**Caenorhabditis elegans CELE_Y51H4A.15 – Pre-rRNA-processing protein TSR2 homolog**

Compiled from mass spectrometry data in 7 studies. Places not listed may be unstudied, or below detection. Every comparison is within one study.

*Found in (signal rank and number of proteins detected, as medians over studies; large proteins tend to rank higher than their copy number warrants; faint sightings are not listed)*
- whole body: rank 2200 of 5100 (3 studies, 2000 to 2300)
- whole organism: rank 2500 of 3800 (1 study)
- young adult: rank 3200 of 5400 (1 study)
- whole animal: rank 3600 of 6000 (1 study)

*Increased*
- whole adult Caenorhabditis elegans worms fed E. coli HT115; ncl-1 RNAi vs control RNAi at adult day 12: 1.5× (n=5)

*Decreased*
- whole L1 larvae of Caenorhabditis elegans (wild type N2); UV-B (60 mJ/cm2, 6 h) vs mock treatment: 2× (n=5)
- whole L1 larvae of Caenorhabditis elegans lin-52(n771) mutants; UV-B (60 mJ/cm2, 6 h) vs mock treatment: 1.6× (n=5)
- whole adult C. elegans worms; daf-2(e1370) vs wild type, both at day 15 of adulthood: 2.7× (n=4)